**PRRC2A (Protein PRRC2A), Homo sapiens (entries 1 to 295 of 885)**

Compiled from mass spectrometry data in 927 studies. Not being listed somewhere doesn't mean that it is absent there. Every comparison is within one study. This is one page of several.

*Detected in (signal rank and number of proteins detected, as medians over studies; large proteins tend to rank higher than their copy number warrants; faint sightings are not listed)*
* D283 Med cells [no. 290 of 9600 (1 study)]
* LM2 cells [no. 260 of 7400 (1 study)]
* NCI-H929 cells [no. 330 of 8500 (1 study)]
* KBM-7 cells [no. 320 of 7500 (1 study)]
* JJN-3 cells [no. 340 of 8400 (1 study)]
* K029A cells [no. 310 of 6600 (1 study)]
* OCI-Ly1 cells [no. 440 of 7900 (1 study)]
* 1BR3-hTERT cells [no. 450 of 7400 (1 study)]
* iPSC-derived neuronal cells [no. 490 of 7600 (1 study)]
* urothelial cells (Homo sapiens with BK polyomavirus) [no. 500 of 7500 (1 study)]
* SNU-423 cells [no. 490 of 6600 (1 study)]
* urothelial cells [no. 540 of 7500 (1 study)]
* iPSC-derived midbrain progenitor cells [no. 540 of 6700 (1 study)]
* Hep3B2.1-7 cells [no. 540 of 6600 (1 study)]
* BT-20 cells [no. 640 of 8100 (1 study)]
* embryoid bodies [no. 610 of 7200 (1 study)]
* SCC13 cells [no. 470 of 4400 (1 study)]
* TEX cells [no. 600 of 6800 (1 study)]
* NALM-6 cells [no. 660 of 8100 (1 study)]
* SW1990 cells [no. 660 of 7000 (1 study)]
* ABC-1 cells [no. 470 of 3300 (1 study)]
* LNCaP AI cells [no. 680 of 6700 (1 study)]
* cultured breast cell line [no. 710 of 6900 (1 study)]
* 1321N1 cells [no. 890 of 11000 (1 study)]
* fibroblasts (Homo sapiens with Human betaherpesvirus 5) [no. 720 of 6900 (1 study)]
* Flp-In T-REx 293 cells [no. 800 of 8300 (1 study)]
* SNU-C5 cells [no. 790 of 8000 (1 study)]
* HEK293T cells (Homo sapiens with Human immunodeficiency virus 1) [no. 250 of 800 (1 study)]
* SNU-C5 cells (Homo sapiens with Escherichia coli) [no. 860 of 9100 (1 study)]
* renal proximal tubular epithelial cells (Homo sapiens with BK polyomavirus) [no. 790 of 7500 (1 study)]
* RC-K8 cells [no. 800 of 7800 (1 study)]
* renal proximal tubular epithelial cells [no. 800 of 7500 (1 study)]
* iPSC-derived neural cells [no. 830 of 8300 (1 study)]
* 293T cells (Homo sapiens with Severe acute respiratory syndrome coronavirus 2) [no. 800 of 7600 (1 study)]
* NCI-H1568 cells [no. 780 of 7200 (1 study)]
* fibroblasts (Homo sapiens with Murine respirovirus) [no. 800 of 7300 (1 study)]
* Huh7 cells (Homo sapiens with MERS coronavirus) [no. 790 of 6900 (1 study)]
* HFFF2 cells (Homo sapiens with Human betaherpesvirus 5) [no. 830 of 6800 (1 study)]
* kidney tubular epithelial cells [no. 990 of 9200 (1 study)]
* MCF7 and T47D cells [no. 890 of 7400 (1 study)]
* tumor [no. 820 of 6200 (1 study)]
* ovarian clear cell carcinoma cells [no. 810 of 6100 (1 study)]
* Huh7 cells (Homo sapiens with SARS coronavirus) [no. 870 of 6500 (1 study)]
* MD55A3 cells [no. 960 of 7700 (1 study)]
* Merkel cell carcinoma xenograft tumor (Homo sapiens with Mus musculus) [no. 1100 of 11000 (1 study)]
* KCNR cells [no. 1100 of 8700 (1 study)]
* MEL202 R625G-DEG cells [no. 1100 of 7900 (1 study)]
* embryonic stem cells [no. 1000 of 7100 (6 studies, 440 to 2800)]
* MRC-5 cells (Homo sapiens with Simian adenovirus Y25 with Severe acute respiratory syndrome coronavirus 2) [no. 940 of 5900 (1 study)]
* pancreatic cancer cell lines [no. 730 of 3500 (1 study)]
* CD34+ bone marrow cells [no. 790 of 4100 (1 study)]
* bladder cancer cell lines [no. 860 of 4900 (1 study)]
* soleus muscle [no. 960 of 5800 (1 study)]
* GP2d cells [no. 1000 of 6200 (1 study)]
* cancer cell lines [no. 1100 of 6900 (2 studies, 730 to 1400)]
* Expi293F cells [no. 760 of 3400 (1 study)]
* Mast97 cells [no. 1200 of 8700 (1 study)]
* MRC-5 cells [no. 1000 of 5900 (1 study)]
* NB1 cells [no. 1200 of 8300 (2 studies, 380 to 2000)]
* HFFF2 cells [no. 1100 of 6700 (1 study)]
* DKFZ-BT40 cells [no. 1000 of 5600 (1 study)]
* SU.86.86 cells [no. 1200 of 7900 (1 study)]
* VL-17A cells [no. 1100 of 6100 (1 study)]
* iPSC-derived retinal pigment epithelium [no. 1200 of 7600 (1 study)]
* peripheral blood leukemia cells [no. 1000 of 5600 (3 studies, 630 to 1300)]
* RKO cells [no. 1000 of 5600 (8 studies, middle half 900 to 1400)]
* MAST109 cells [no. 1300 of 8700 (1 study)]
* mammary xenograft tumor (Homo sapiens with Mus musculus) [no. 1200 of 8100 (1 study)]
* A549 cells (Homo sapiens with Simian adenovirus Y25 with Severe acute respiratory syndrome coronavirus 2) [no. 1100 of 6400 (1 study)]
* MDA-MB-468 cells [no. 1000 of 5600 (5 studies, 790 to 2000)]
* DKFZ-BT66 cells [no. 1100 of 5700 (1 study)]
* skeletal muscle fibers [no. 600 of 1800 (3 studies, 530 to 820)]
* THP-1 cells (Homo sapiens with Semliki Forest virus) [no. 990 of 4900 (1 study)]
* TT cells [no. 1300 of 8100 (1 study)]
* HCCLM3 cells [no. 1100 of 5800 (1 study)]
* UM-UC-3 cells [no. 1000 of 5200 (1 study)]
* ARPE-19 cells [no. 1300 of 8300 (1 study)]
* GSC456 glioblastoma stem cells [no. 1200 of 7000 (1 study)]
* temporal lobe [no. 900 of 3800 (1 study)]
* fibroblasts (Homo sapiens with human cytomegalovirus) [no. 1200 of 6600 (1 study)]
* MDA-MB-231-LM2 cells [no. 1100 of 5600 (1 study)]
* SK-MEL-28 cells [no. 1300 of 7000 (2 studies, 1100 to 1400)]
* QBI-293 cells [no. 1300 of 7000 (1 study)]
* SUIT-2.028 cells [no. 630 of 1700 (1 study)]
* SW480 and SW620 cells [no. 920 of 3700 (1 study)]
* mesenchymal stem cells [no. 1300 of 6900 (2 studies, 1100 to 1400)]
* HEK293A cells [no. 1000 of 4400 (1 study)]
* Hs 578T cells [no. 1200 of 5600 (2 studies, 1100 to 1200)]
* pancreatic neuroendocrine neoplasm [no. 1300 of 7000 (1 study)]
* LS180 cells [no. 1600 of 11000 (1 study)]
* SUM159PT cells [no. 1200 of 6000 (4 studies, 720 to 1500)]
* HEK293 Flp-In cells [no. 1500 of 8400 (1 study)]
* 293T cells [no. 1200 of 5400 (2 studies, 800 to 1500)]
* NT2 cells [no. 1300 of 6100 (2 studies, 840 to 1700)]
* HUVEC-CS cells [no. 1200 of 5900 (1 study)]
* lentoid bodies [no. 1500 of 8700 (1 study)]
* hESC-derived organoids [no. 1400 of 7200 (1 study)]
* KYSE-270 cells [no. 1500 of 8300 (1 study)]
* luminal progenitor cells [no. 1300 of 5800 (1 study)]
* HEK293T cells [no. 1200 of 5100 (48 studies, middle half 680 to 1700)]
* THP-1 macrophages (Homo sapiens with Vaccinia virus) [no. 1400 of 7200 (1 study)]
* ERα-CALUX cells [no. 1100 of 4700 (1 study)]
* MKN cells [no. 790 of 2200 (1 study)]
* NCI-H2030 cells [no. 1300 of 5600 (2 studies, 740 to 1800)]
* COR-L24 cells [no. 1500 of 8500 (1 study)]
* BJ-5ta cells [no. 1300 of 6400 (1 study)]
* OCI cells [no. 900 of 2900 (1 study)]
* VCaP cells [no. 1300 of 6300 (2 studies, 970 to 1700)]
* aortic smooth muscle cells [no. 1200 of 5300 (1 study)]
* mesangial cells [no. 1400 of 6800 (1 study)]
* BeWo b30 cells [no. 1100 of 4000 (1 study)]
* UT-7 cells [no. 1300 of 5900 (1 study)]
* T-ALL cells [no. 1500 of 7500 (1 study)]
* AML cells [no. 1300 of 6000 (3 studies, 1200 to 1600)]
* HLE-B3 cells [no. 1200 of 4600 (1 study)]
* SK-N-BE(2) cells (Homo sapiens with Human alphaherpesvirus 3) [no. 1300 of 5600 (1 study)]
* Ewing sarcoma cells [no. 1500 of 7300 (1 study)]
* HFFF-TERT fibroblasts (Homo sapiens with Human betaherpesvirus 5) [no. 1500 of 7000 (2 studies, 500 to 2400)]
* peripheral blood AML blasts [no. 1300 of 5500 (1 study)]
* SU-DIPGXIII cells [no. 890 of 2600 (1 study)]
* MOLT-4 cells [no. 1300 of 5600 (2 studies, 480 to 2100)]
* induced hepatocytes [no. 1300 of 5900 (1 study)]
* HEK293T cells (Homo sapiens with Human immunodeficiency virus 2) [no. 520 of 890 (1 study)]
* KMS-34 cells [no. 1200 of 4700 (1 study)]
* cultured cancer cells [no. 1600 of 8300 (1 study)]
* pericytes (Homo sapiens with Severe acute respiratory syndrome coronavirus 2) [no. 1400 of 6500 (1 study)]
* HEK293 cells [no. 1400 of 6000 (45 studies, middle half 1000 to 1600)]
* LX-2 cells [no. 1500 of 7300 (2 studies, 1000 to 2000)]
* KM12L4a cells [no. 1300 of 5600 (1 study)]
* HD-MB03 cells [no. 1200 of 4300 (2 studies, 980 to 1400)]
* LNCaP cells [no. 1300 of 5000 (8 studies, middle half 1200 to 1700)]
* MFM223 and MDA-MB-231 cells [no. 1500 of 6900 (1 study)]
* H9 embryonic stem cells [no. 1200 of 4600 (1 study)]
* HFF-1 cells (Homo sapiens with Human betaherpesvirus 5) [no. 1300 of 5100 (1 study)]
* prostate cancer cells [no. 1300 of 5500 (2 studies, 610 to 2100)]
* U1 cells (Homo sapiens with Human immunodeficiency virus 1) [no. 1500 of 6400 (1 study)]
* neuroblastoma cells [no. 1100 of 3800 (1 study)]
* gastric cancer cell lines [no. 1600 of 7500 (1 study)]
* Ewing sarcoma xenograft tumors (Homo sapiens with Mus musculus) [no. 1400 of 5600 (1 study)]
* RS4;11 cells [no. 1400 of 5800 (1 study)]
* induced pluripotent stem cells [no. 1600 of 7300 (17 studies, middle half 1100 to 2400)]
* H4 cells [no. 1300 of 5100 (1 study)]
* CD34+ hematopoietic stem/progenitor cells [no. 1600 of 7000 (1 study)]
* SKOV3-IP1 cells [no. 1500 of 6300 (1 study)]
* SCC61 cells [no. 1100 of 3300 (1 study)]
* H1975 cells [no. 1000 of 3000 (1 study)]
* HFE cells [no. 760 of 1700 (1 study)]
* SET-2 cells [no. 1400 of 5900 (1 study)]
* pericytes (Homo sapiens with Human immunodeficiency virus 1 with Severe acute respiratory syndrome coronavirus 2) [no. 1500 of 6500 (1 study)]
* Panc 10.05 cells [no. 1400 of 5500 (1 study)]
* BT-549 cells [no. 1500 of 5900 (4 studies, 520 to 2200)]
* K562 cells [no. 1500 of 6000 (22 studies, middle half 960 to 1800)]
* JSQ-3 cells [no. 1100 of 3300 (1 study)]
* NB4 cells [no. 1500 of 6000 (1 study)]
* hTERT RPE-1 cells [no. 1700 of 7800 (2 studies, 870 to 2600)]
* osteosarcoma cells [no. 1600 of 7100 (1 study)]
* spleen [no. 1100 of 3200 (1 study)]
* AML blasts [no. 1500 of 5800 (2 studies, 930 to 2100)]
* LNCaP-abl cells [no. 850 of 1900 (1 study)]
* NUGC cells [no. 940 of 2200 (1 study)]
* RPMI-8226 cells [no. 1600 of 6200 (2 studies, 980 to 2100)]
* breast [no. 1500 of 5900 (1 study)]
* T2 cells [no. 1400 of 4700 (1 study)]
* EOL-1 cells [no. 1500 of 5900 (1 study)]
* foreskin fibroblasts [no. 1400 of 4900 (2 studies, 1300 to 1500)]
* giant cell tumor of bone cells [no. 1700 of 7000 (1 study)]
* U-87 MG cells [no. 1700 of 7400 (3 studies, 1500 to 3400)]
* MDA-MB-231 cells [no. 1400 of 4900 (31 studies, middle half 910 to 1900)]
* Mono-Mac-6 cells [no. 1600 of 6000 (1 study)]
* Huh7 cells (Homo sapiens with Severe acute respiratory syndrome coronavirus 2) [no. 1600 of 5900 (2 studies, 1000 to 2100)]
* SK-MEL-2 cells [no. 1700 of 6600 (1 study)]
* IMR-32 cells [no. 1200 of 3200 (1 study)]
* PLB-985 cells [no. 1600 of 5900 (1 study)]
* A-498 cells [no. 1800 of 7400 (1 study)]
* KG-1a cells [no. 1600 of 6000 (1 study)]
* THP-1 cells [no. 1400 of 4800 (16 studies, middle half 880 to 1900)]
* induced neurons [no. 1800 of 7600 (3 studies, 1500 to 2300)]
* fibroblasts [no. 1700 of 6800 (5 studies, 800 to 3500)]
* SEM cells [no. 1900 of 8100 (1 study)]
* bronchial epithelial cells [no. 1600 of 5500 (1 study)]
* stem cell-derived cerebral organoids [no. 1600 of 5600 (1 study)]
* colorectal cancer organoids [no. 1700 of 6300 (2 studies, 1200 to 2100)]
* KG-1 cells [no. 1600 of 6000 (1 study)]
* HCT116 cells [no. 1600 of 5700 (29 studies, middle half 1200 to 1900)]
* MM.1S cells [no. 1600 of 5600 (8 studies, middle half 1100 to 2200)]
* pancreatic cancer cells [no. 1700 of 6300 (3 studies, 1400 to 2100)]
* Huh7 cells [no. 1800 of 7400 (9 studies, middle half 1200 to 2900)]
* Calu-3 cells (Homo sapiens with Severe acute respiratory syndrome coronavirus 2) [no. 1800 of 7400 (4 studies, 610 to 2600)]
* Ishikawa cells [no. 1600 of 5400 (2 studies, 800 to 2300)]
* bronchial epithelial cells (Homo sapiens with Severe acute respiratory syndrome coronavirus 2) [no. 1600 of 5400 (1 study)]
* MM6 cells [no. 1700 of 5900 (1 study)]
* Calu-3 cells [no. 1900 of 7400 (2 studies, 1500 to 2200)]
* NCM460 cells [no. 790 of 1300 (1 study)]
* OVCAR-8 cells [no. 1700 of 6300 (2 studies, 250 to 3200)]
* HPAC cells [no. 1700 of 6100 (1 study)]
* HEL92.1.7 cells [no. 1700 of 5800 (1 study)]
* H460 cells [no. 1500 of 4800 (2 studies, 1200 to 1800)]
* Ramos cells [no. 1500 of 4500 (5 studies, 1100 to 2100)]
* keratinocytes [no. 1400 of 4200 (3 studies, 1300 to 2000)]
* SQ20B cells [no. 1200 of 3200 (1 study)]
* testis [no. 1700 of 5700 (1 study)]
* bone marrow mesenchymal stem cells [no. 1800 of 7100 (1 study)]
* SK-N-BE(2) cells [no. 1800 of 6600 (2 studies, 1200 to 2300)]
* stem cell-derived islets [no. 1500 of 4700 (1 study)]
* HFFF-TERT fibroblasts [no. 1800 of 6900 (2 studies, 880 to 2800)]
* A549-ACE2 cells (Homo sapiens with Severe acute respiratory syndrome coronavirus 2) [no. 1700 of 5700 (3 studies, 1600 to 3100)]
* WM239A cells [no. 1900 of 7200 (1 study)]
* SK-OV-3 cells [no. 1400 of 3900 (5 studies, 380 to 2900)]
* colon cancer cells [no. 1700 of 6100 (1 study)]
* OE33 cells [no. 1700 of 5500 (1 study)]
* mammary epithelial and breast cancer cell lines [no. 1500 of 4300 (1 study)]
* SH-SY5Y cells [no. 1900 of 7500 (13 studies, middle half 1200 to 2600)]
* NCI-H23 cells [no. 1800 of 6100 (2 studies, 1600 to 1900)]
* NT2-D1 cells [no. 1600 of 4800 (1 study)]
* neural stem cells [no. 2100 of 8400 (2 studies, 1300 to 2900)]
* OCI-AML5 cells [no. 1700 of 5900 (1 study)]
* OVCAR-3 cells [no. 1900 of 7300 (3 studies, 1200 to 2100)]
* H441 cells [no. 2000 of 7700 (2 studies, 1200 to 2800)]
* U2OS cells [no. 1800 of 6500 (14 studies, middle half 1300 to 2600)]
* SK-BR-3 cells [no. 1700 of 5700 (2 studies, 1600 to 1900)]
* SKM-1 cells [no. 1800 of 6000 (1 study)]
* T-REx-293 cells [no. 1900 of 7100 (2 studies, 960 to 2900)]
* motor cortex [no. 1300 of 3000 (1 study)]
* KM12 cells [no. 1700 of 5500 (2 studies, 1600 to 1900)]
* A2780 cells [no. 1800 of 6100 (4 studies, 940 to 2600)]
* HEL cells [no. 1700 of 5500 (1 study)]
* GAMG cells [no. 1900 of 7000 (2 studies, 1600 to 2300)]
* medulloblastoma [no. 2000 of 7700 (2 studies, 1800 to 2300)]
* HFFF-TERT fibroblasts (Homo sapiens with Vaccinia virus) [no. 1900 of 6900 (2 studies, 910 to 3000)]
* ML-2 cells [no. 1800 of 5800 (1 study)]
* WM-266-4 cells [no. 1200 of 2500 (1 study)]
* A375 cells [no. 1800 of 5900 (12 studies, middle half 1400 to 2400)]
* U937 cells [no. 1700 of 5400 (6 studies, 600 to 2900)]
* bronchial epithelial cells (Homo sapiens with Severe acute respiratory syndrome-related coronavirus) [no. 1700 of 5400 (1 study)]
* MDA-MB-435 cells [no. 1100 of 2000 (1 study)]
* A431 cells [no. 2100 of 8000 (2 studies, 1500 to 2800)]
* SW620 cells [no. 1900 of 6700 (4 studies, 1200 to 3100)]
* tumor pericytes [no. 1800 of 5600 (1 study)]
* BT-474 cells [no. 1800 of 5800 (4 studies, 1400 to 2400)]
* PL-21 cells [no. 1800 of 5700 (1 study)]
* liver sinusoidal endothelial cells [no. 2000 of 6800 (1 study)]
* A549-ACE2 cells [no. 1800 of 5700 (3 studies, 1600 to 3200)]
* MV4-11 cells [no. 1900 of 6300 (6 studies, 1500 to 2700)]
* SaOS-2 cells [no. 1800 of 5400 (2 studies, 1300 to 2200)]
* OV81.2 cells [no. 2000 of 7200 (1 study)]
* HCT-15 cells [no. 1800 of 5900 (2 studies, 1800 to 1900)]
* glioma stem cells [no. 2000 of 7000 (3 studies, 1500 to 2100)]
* THP-1 macrophages [no. 1700 of 4900 (7 studies, 510 to 3800)]
* pericytes [no. 2000 of 6500 (1 study)]
* OECM-1 cells [no. 2000 of 6700 (1 study)]
* ME-1 cells [no. 1800 of 5800 (1 study)]
* brainstem organoids [no. 1300 of 3000 (1 study)]
* Caco-2 cells [no. 1800 of 5200 (5 studies, 1400 to 2500)]
* MCF-7 cells [no. 1900 of 5900 (23 studies, middle half 1500 to 2500)]
* EBC-1 cells [no. 2100 of 7100 (1 study)]
* esophagus [no. 1900 of 5900 (2 studies, 1800 to 2000)]
* dermal microvascular endothelial cells [no. 2000 of 6700 (2 studies, 1600 to 2400)]
* HT-29 cells [no. 2100 of 7100 (6 studies, 350 to 3300)]
* lymphoma cell lines [no. 2300 of 9100 (1 study)]
* PNT1A cells [no. 1800 of 5300 (1 study)]
* synovial fibroblasts [no. 1600 of 4100 (2 studies, 640 to 2500)]
* MIA PaCa-2 cells [no. 1900 of 6100 (8 studies, middle half 810 to 2500)]
* iPSC-derived microglia [no. 2000 of 6500 (1 study)]
* A431/CCKBR cells [no. 1500 of 3500 (1 study)]
* Patu-T cells [no. 1300 of 2800 (1 study)]
* Panc-1 cells [no. 2000 of 6600 (5 studies, 950 to 2500)]
* trophectoderm stem cells [no. 1400 of 3000 (1 study)]
* CD4+ T cells [no. 2200 of 7700 (3 studies, 1800 to 2800)]
* Caco-2 cells (Homo sapiens with Severe acute respiratory syndrome coronavirus 2) [no. 1800 of 5100 (4 studies, 1000 to 2400)]
* Huh7 xenograft tumor (Homo sapiens with Mus musculus) [no. 1700 of 4400 (1 study)]
* valve interstitial cells [no. 2200 of 7600 (1 study)]
* epithelial cells [no. 1300 of 2900 (1 study)]
* RPTEC/TERT1 cells [no. 1600 of 4000 (1 study)]
* NBL-S cells [no. 1600 of 3900 (1 study)]
* iPS cells [no. 2100 of 7100 (2 studies, 1700 to 2500)]
* SK-N-SH cells (Homo sapiens with Severe acute respiratory syndrome coronavirus 2) [no. 1700 of 4600 (1 study)]
* SK-MEL-147 cells [no. 2300 of 8000 (1 study)]
* medulloblastoma tumor [no. 2300 of 8300 (1 study)]
* MCF10A cells [no. 2100 of 6800 (6 studies, 1400 to 3300)]
* 451Lu cells [no. 1600 of 4000 (1 study)]
* OPM-2 cells [no. 2300 of 8100 (1 study)]
* kidney organoids [no. 1600 of 3800 (2 studies, 1100 to 2000)]
* AMO-1 cells [no. 1600 of 3900 (2 studies, 1200 to 2000)]
* THP-1 cells (Homo sapiens with Mycobacterium marinum) [no. 1400 of 3100 (1 study)]
* N/TERT keratinocytes [no. 1800 of 4700 (1 study)]
* N/TERT-1 keratinocytes [no. 2100 of 6900 (1 study)]
* 22Rv1 cells [no. 1800 of 5100 (9 studies, middle half 1300 to 2200)]
* OV231 cells [no. 2200 of 7200 (1 study)]
* OCI-AML2 cells [no. 1900 of 5200 (2 studies, 1700 to 2000)]
* lung [no. 2600 of 9800 (2 studies, 1900 to 3200)]
* SD-1 cells [no. 2000 of 5700 (1 study)]
* Flp-In 293 cells [no. 2300 of 7700 (1 study)]
* DLD-1 cells [no. 1700 of 4200 (8 studies, middle half 1500 to 2000)]
* RERF-LC-KJ cells [no. 1500 of 3300 (1 study)]
* A1847 cells [no. 1700 of 4400 (1 study)]